**LOC395381 Uncharacterized protein in Gallus gallus**

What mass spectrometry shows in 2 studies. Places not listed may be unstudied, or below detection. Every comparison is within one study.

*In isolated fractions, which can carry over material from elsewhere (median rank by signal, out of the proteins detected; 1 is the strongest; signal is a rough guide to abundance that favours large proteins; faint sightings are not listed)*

egg yolk, extracellular vesicles — #48 of 490 (1 study)

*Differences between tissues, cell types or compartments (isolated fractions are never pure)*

migrasomes (collagen) vs cell body, in Gallus gallus embryo cells: 5.2-fold lower (n=3)
migrasomes (trypsin) vs cell body, in Gallus gallus embryo cells: 3.7-fold lower (n=2)